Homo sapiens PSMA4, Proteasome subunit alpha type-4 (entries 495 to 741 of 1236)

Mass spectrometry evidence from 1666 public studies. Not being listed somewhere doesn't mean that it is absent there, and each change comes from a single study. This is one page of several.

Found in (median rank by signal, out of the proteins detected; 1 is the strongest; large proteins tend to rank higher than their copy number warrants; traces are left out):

• aortic valve | #610 of 3800 (1 study)
• U251 cells | #720 of 5400 (3 studies, 310 to 790)
• prostate cancer cells | #830 of 7100 (3 studies, 430 to 1300)
• mural thrombus | #410 of 1700 (1 study)
• RERF-LC-KJ cells | #560 of 3300 (1 study)
• bone marrow | #610 of 3800 (2 studies, 400 to 820)
• Mono-Mac-6 cells | #760 of 6000 (1 study)
• A549-ACE2 cells | #740 of 5700 (3 studies, 540 to 920)
• AML blasts | #750 of 5800 (2 studies, 530 to 970)
• Huh7 cells (Homo sapiens with Severe acute respiratory syndrome coronavirus 2) | #760 of 5900 (2 studies, 740 to 780)
• lymph node | #440 of 2000 (1 study)
• SNU-475 cells | #320 of 1000 (1 study)
• SW1990 cells | #830 of 7000 (1 study)
• bone marrow mesenchymal stem cells | #630 of 4000 (3 studies, 240 to 770)
• monocyte-derived macrophages | #660 of 4300 (9 studies, middle half 520 to 780)
• KG-1a cells | #770 of 6000 (1 study)
• liver | #690 of 4700 (20 studies, middle half 590 to 820)
• urothelial cells | #870 of 7500 (1 study)
• colon | #660 of 4300 (9 studies, middle half 590 to 740)
• Hs68 cells | #340 of 1200 (1 study)
• Tig120 fibroblasts | #590 of 3500 (1 study)
• epidermal keratinocytes | #540 of 2900 (3 studies, 210 to 630)
• CD8+ T cells | #490 of 2400 (4 studies, 200 to 770)
• KG-1 cells | #780 of 6000 (1 study)
• N/TERT-1 keratinocytes | #840 of 6900 (1 study)
• lung | #570 of 3200 (10 studies, middle half 520 to 650)
• SIG-M5 cells | #770 of 5800 (1 study)
• hepatocytes | #600 of 3500 (7 studies, 460 to 930)
• A549-hACE2 cells | #830 of 6700 (1 study)
• H292 cells | #420 of 1700 (1 study)
• placenta barrier model | #850 of 7000 (1 study)
• retina | #650 of 4100 (2 studies, 520 to 780)
• NCI-H292 cells | #460 of 2000 (1 study)
• umbilical cord blood | #480 of 2200 (1 study)
• PL-21 cells | #770 of 5700 (1 study)
• aortic smooth muscle cells | #740 of 5300 (1 study)
• Patu-T cells | #540 of 2800 (1 study)
• pancreatic cancer cells | #810 of 6300 (3 studies, 600 to 3100)
• skeletal muscle fibers | #450 of 2000 (6 studies, 240 to 660)
• platelets | #590 of 3300 (6 studies, 230 to 780)
• HCCLM3 cells | #780 of 5800 (1 study)
• PL45 cells | #510 of 2500 (1 study)
• myoblasts | #530 of 2700 (2 studies, 470 to 600)
• HFF-1 cells (Homo sapiens with Human betaherpesvirus 5) | #730 of 5100 (1 study)
• dental pulp stem cells | #680 of 4400 (1 study)
• prostate | #520 of 2500 (3 studies, 320 to 630)
• GSC456 glioblastoma stem cells | #870 of 7000 (1 study)
• intervertebral disc (Homo sapiens with Mycobacterium tuberculosis) | #390 of 1400 (1 study)
• drain fluid | #400 of 1500 (1 study)
• urothelial cells (Homo sapiens with BK polyomavirus) | #900 of 7500 (1 study)
• LS180 cells | #1100 of 11000 (1 study)
• skin fibroblasts | #650 of 3900 (10 studies, middle half 400 to 920)
• HSC-6 cells | #590 of 3200 (1 study)
• peripheral blood leukocytes | #660 of 4100 (1 study)
• iPSC-derived microglia | #720 of 4800 (4 studies, 310 to 1100)
• ascending colon | #500 of 2300 (1 study)
• kidney organoids | #650 of 3800 (2 studies, 630 to 670)
• wound fluid | #290 of 750 (1 study)
• brain endothelial cells | #970 of 8500 (1 study)
• UPMD2 cells | #590 of 3200 (1 study)
• HEL92.1.7 cells | #800 of 5800 (1 study)
• IMR-32 cells | #590 of 3200 (1 study)
• T-ALL cells | #730 of 4800 (2 studies, 320 to 1100)
• gingival crevicular fluid (Homo sapiens with microbial community) | #520 of 2500 (1 study)
• alveolar type 2 epithelial cells | #540 of 2600 (1 study)
• synovial membrane | #880 of 7000 (1 study)
• KBM-7 cells | #920 of 7500 (1 study)
• OCI cells | #570 of 2900 (1 study)
• A549-hACE2 cells (Homo sapiens with Severe acute respiratory syndrome coronavirus 2) | #870 of 6700 (1 study)
• BT12 cells | #520 of 2400 (1 study)
• regulatory T cells | #590 of 3100 (1 study)
• H1688 cells | #500 of 2200 (1 study)
• CuFi-5 cells | #640 of 3700 (1 study)
• bone marrow reticulocytes | #440 of 1700 (1 study)
• EOL-1 cells | #820 of 5900 (1 study)
• right atrium | #770 of 5200 (2 studies, 720 to 830)
• neuroblastoma cells | #510 of 2300 (2 studies, 200 to 830)
• ovary | #640 of 3600 (2 studies, 530 to 760)
• U-87 MG cells | #770 of 5200 (4 studies, 640 to 1200)
• mature scar | #400 of 1400 (1 study)
• OMM2.3 cells | #620 of 3300 (1 study)
• NCI-H1568 cells | #910 of 7200 (1 study)
• skeletal muscle organoids | #330 of 920 (1 study)
• VCaP cells | #860 of 6300 (2 studies, 600 to 1100)
• conventional CD4+ T cells | #600 of 3000 (1 study)
• intestinal organoid monolayers (Homo sapiens with microbial community) | #870 of 6300 (1 study)
• HD-MB03 cells | #720 of 4300 (2 studies, 470 to 960)
• NB4 cells | #770 of 4900 (2 studies, 610 to 920)
• tumor-associated macrophages | #750 of 4700 (2 studies, 690 to 800)
• SK-MEL-28 cells | #920 of 7000 (2 studies, 700 to 1100)
• duodenum | #420 of 1500 (1 study)
• iPSC-derived cardiac cells | #910 of 6800 (1 study)
• Flp-In T-REx 293 cells | #1000 of 8300 (1 study)
• BT40 cells | #750 of 4600 (1 study)
• honeycomb cyst airway | #660 of 3500 (1 study)
• cardiac endothelial cells | #1000 of 8400 (1 study)
• olfactory bulb | #610 of 3000 (2 studies, 390 to 830)
• monocyte-derived dendritic cells | #510 of 2100 (1 study)
• PANC-1 and stellate cell co-culture | #520 of 2200 (1 study)
• A549-ACE2 cells (Homo sapiens with Severe acute respiratory syndrome coronavirus 2) | #840 of 5700 (3 studies, 580 to 1100)
• adipocytes | #680 of 3700 (2 studies, 590 to 770)
• HCC38 cells | #350 of 960 (1 study)
• iPSC-derived cardiomyocytes | #760 of 4600 (8 studies, middle half 620 to 880)
• ABC-1 cells | #650 of 3300 (1 study)
• MM6 cells | #860 of 5900 (1 study)
• lung alveoli | #460 of 1700 (1 study)
• OCI-AML5 cells | #870 of 5900 (1 study)
• heart | #590 of 2800 (5 studies, 440 to 720)
• PLB-985 cells | #870 of 5900 (1 study)
• AMO-1 cells | #710 of 3900 (2 studies, 510 to 910)
• dorsal subventricular zone | #320 of 770 (1 study)
• frontal lobe | #620 of 3000 (1 study)
• esophagus | #660 of 3400 (5 studies, 400 to 1400)
• trophoblast stem cells | #820 of 5200 (2 studies, 300 to 1300)
• C-33 A cells | #420 of 1400 (1 study)
• WPMY-1 cells | #640 of 3100 (1 study)
• NCI-H838 cells | #640 of 3100 (1 study)
• CHME3 cells | #710 of 3800 (1 study)
• lung endothelial cells | #1100 of 8500 (1 study)
• liver endothelial cells | #1100 of 8400 (1 study)
• SCC-25 cells | #660 of 3300 (1 study)
• Hs 578T cells | #870 of 5600 (2 studies, 470 to 1300)
• SK-N-SH cells (Homo sapiens with West Nile virus) | #660 of 3200 (1 study)
• myoblasts (Homo sapiens with Zika virus) | #670 of 3300 (1 study)
• podocytes | #600 of 2700 (2 studies, 570 to 630)
• ileum | #700 of 3500 (1 study)
• iPSC-derived neural stem cells (Homo sapiens with Dengue virus) | #450 of 1500 (1 study)
• ReN-derived astrocytes | #570 of 2300 (1 study)
• bone marrow mesenchymal stromal cells | #820 of 4800 (2 studies, 360 to 1300)
• renal proximal tubular epithelial cells | #1000 of 7500 (1 study)
• iPSC-derived cortical neurons | #870 of 5500 (2 studies, 620 to 1100)
• striatum | #340 of 840 (1 study)
• SK-N-SH cells | #680 of 3300 (1 study)
• iPSC-derived skeletal muscle cells | #400 of 1200 (1 study)
• interventricular septum | #870 of 5400 (1 study)
• fibroblastic foci | #530 of 2000 (2 studies, 440 to 620)
• breast | #610 of 2600 (5 studies, 220 to 950)
• kidney | #650 of 3000 (9 studies, middle half 430 to 1100)
• semen | #320 of 720 (1 study)
• renal proximal tubular epithelial cells (Homo sapiens with BK polyomavirus) | #1000 of 7500 (1 study)
• NCI-H660 cells | #1200 of 9500 (1 study)
• blood outgrowth endothelial cells | #1100 of 8300 (1 study)
• blastocyst | #920 of 5800 (1 study)
• hepatocyte spheroids | #680 of 3200 (3 studies, 550 to 710)
• lymphoblastoid cells | #720 of 3600 (2 studies, 570 to 880)
• C-28/I2 cells | #750 of 3800 (1 study)
• EA.hy926 cells | #1100 of 7900 (2 studies, 260 to 1900)
• testicular peritubular cells | #610 of 2600 (2 studies, 520 to 700)
• hESC-derived organoids | #1000 of 7200 (1 study)
• fibroblasts (Homo sapiens with Murine respirovirus) | #1000 of 7300 (1 study)
• breast tumor | #740 of 3700 (8 studies, middle half 430 to 830)
• OCI-Ly1 cells | #1100 of 7900 (1 study)
• acute myeloid leukemia cells | #800 of 4300 (1 study)
• pleura | #910 of 5500 (1 study)
• anus | #620 of 2600 (1 study)
• iPSC-derived myoblasts | #920 of 5700 (1 study)
• stem cell-derived cerebral organoids | #910 of 5600 (1 study)
• hepatocyte-like cells | #700 of 3300 (1 study)
• SET-2 cells | #950 of 5900 (1 study)
• LNCaP-abl cells | #530 of 1900 (1 study)
• bone marrow plasma cells | #870 of 4900 (2 studies, 400 to 1300)
• adrenal gland | #980 of 6300 (3 studies, 670 to 1100)
• HFF-1 cells (Homo sapiens with Monkeypox virus) | #680 of 3000 (1 study)
• foreskin fibroblasts | #680 of 3000 (3 studies, 580 to 920)
• iPSC-derived neural stem cells | #480 of 1500 (1 study)
• UT-7 cells | #950 of 5900 (1 study)
• WM-266-4 cells | #620 of 2500 (1 study)
• HEK293A cells | #820 of 4400 (1 study)
• SNU-C5 cells (Homo sapiens with Escherichia coli) | #1200 of 9100 (1 study)
• bronchoalveolar lavage fluid | #550 of 1900 (4 studies, 300 to 1200)
• lens | #370 of 880 (2 studies, 320 to 430)
• kidney endothelial cells | #1200 of 8500 (1 study)
• endothelial cells | #650 of 2700 (2 studies, 280 to 1000)
• skin | #560 of 2000 (13 studies, middle half 480 to 610)
• endometrial stromal cells | #450 of 1300 (1 study)
• kidney cortex | #700 of 3100 (3 studies, 290 to 1000)
• 1321N1 cells | #1300 of 11000 (1 study)
• MUTZ-3 cells | #810 of 4200 (1 study)
• kidney tubular epithelial cells | #1200 of 9200 (1 study)
• surgical drain fluid | #520 of 1700 (1 study)
• HSMM-C3 cells | #820 of 4100 (1 study)
• brainstem organoids | #700 of 3000 (1 study)
• ovarian carcinoma | #840 of 4400 (1 study)
• SiHa cells | #480 of 1400 (1 study)
• tonsil | #760 of 3600 (2 studies, 590 to 940)
• skeletal muscle | #590 of 2100 (16 studies, middle half 550 to 740)
• SK-N-SH cells (Homo sapiens with Japanese encephalitis virus) | #720 of 3200 (1 study)
• Caco-2 cells (Homo sapiens with Severe acute respiratory syndrome coronavirus 2) | #910 of 5100 (4 studies, 440 to 1000)
• A549-ACE2 cells (Homo sapiens with Severe acute respiratory syndrome-related coronavirus) | #970 of 5700 (1 study)
• OVCAR-3 cells | #1100 of 7300 (3 studies, 440 to 1400)
• ovarian clear cell carcinoma cells | #1000 of 6100 (1 study)
• iPSC-derived neural cells | #1200 of 8300 (1 study)
• left ventricle | #910 of 5000 (5 studies, 640 to 1400)
• MDA-MB-231-LM2 cells | #960 of 5600 (1 study)
• pancreatic neuroendocrine neoplasm | #1100 of 7000 (1 study)
• synovial fibroblasts | #830 of 4100 (2 studies, 390 to 1300)
• SNU-C5 cells | #1200 of 8000 (1 study)
• iPSC-derived neural stem cells (Homo sapiens with Zika virus) | #500 of 1500 (1 study)
• follicular fluid | #410 of 980 (1 study)
• colon submucosa/wall | #720 of 3000 (1 study)
• HLE-B3 cells | #900 of 4600 (1 study)
• bone marrow stromal stem cells | #800 of 3700 (1 study)
• HepAD38 cells | #880 of 4400 (1 study)
• carotid atherosclerotic plaque | #730 of 3000 (2 studies, 650 to 810)
• HCA2 fibroblasts | #590 of 2000 (1 study)
• brown adipocytes | #730 of 3100 (1 study)
• ME-1 cells | #1000 of 5800 (1 study)
• H1944 cells | #690 of 2700 (1 study)
• MDA-MB-436 cells | #540 of 1600 (1 study)
• SK-N-SH cells (Homo sapiens with Severe acute respiratory syndrome coronavirus 2) | #910 of 4600 (1 study)
• high-grade glioma | #790 of 3500 (2 studies, 710 to 860)
• amygdala | #550 of 1700 (1 study)
• HFFF-TERT fibroblasts (Homo sapiens with Human betaherpesvirus 5) | #1100 of 7000 (2 studies)
• MD55A3 cells | #1200 of 7700 (1 study)
• right ventricle myocardium | #690 of 2600 (1 study)
• brain | #920 of 4700 (5 studies, 330 to 1000)
• THP-1 cells (Homo sapiens with Mycobacterium marinum) | #750 of 3100 (1 study)
• cortical neurons | #630 of 2200 (1 study)
• oral squamous cell carcinoma tissue | #560 of 1700 (1 study)
• SKM-1 cells | #1100 of 6000 (1 study)
• testis | #850 of 3900 (2 studies, 340 to 1400)
• embryoid bodies | #1200 of 7200 (1 study)
• substantia nigra | #950 of 4800 (3 studies, 450 to 1100)
• 92-1 cells | #750 of 2900 (1 study)
• breast cell lines | #670 of 2300 (1 study)
• ocular surface | #560 of 1600 (1 study)
• pancreatic tumor epithelium | #780 of 3200 (1 study)
• iPSC-derived neuronal cells | #1200 of 7600 (1 study)
• SW1710 cells | #700 of 2500 (1 study)
• left ventricle myocardium | #730 of 2700 (2 studies, 710 to 760)
• pancreatic stroma | #630 of 2000 (1 study)
• pancreatic islets | #960 of 4700 (3 studies, 360 to 990)
• MKN cells | #660 of 2200 (1 study)
• dental pulp | #420 of 870 (1 study)
• UMRC-2 cells | #690 of 2400 (1 study)
• urinary bladder | #780 of 3100 (2 studies, 600 to 960)
• glomeruli | #560 of 1600 (3 studies, 200 to 1000)
• colon mucosa | #860 of 3700 (4 studies, 480 to 1100)
• distal colon | #560 of 1600 (1 study)
• myocardium | #750 of 2800 (1 study)
• 3D intestinal model | #460 of 1100 (1 study)
• AC16 cells (Homo sapiens with Severe acute respiratory syndrome coronavirus 2) | #940 of 4400 (1 study)
• intrahepatic cholangiocarcinoma cell lines | #730 of 2700 (1 study)
• infrarenal aorta | #690 of 2300 (1 study)
• NUGC cells | #680 of 2200 (1 study)
• amnion | #660 of 2100 (1 study)
• temporal lobe | #880 of 3800 (1 study)